Title: Chaetomium thermophilum CTHT_0066770 – M protein repeat protein

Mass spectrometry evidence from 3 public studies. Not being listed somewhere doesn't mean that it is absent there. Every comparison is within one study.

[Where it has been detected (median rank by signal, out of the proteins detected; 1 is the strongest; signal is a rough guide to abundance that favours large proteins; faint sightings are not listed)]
cultured cells; #1400 of 5000 (1 study)
mycelium; #2100 of 3700 (1 study)

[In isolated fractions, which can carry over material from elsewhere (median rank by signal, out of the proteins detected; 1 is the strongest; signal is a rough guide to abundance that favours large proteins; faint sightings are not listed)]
cultured cells, high-molecular-weight SEC fractions; #660 of 3000 (1 study)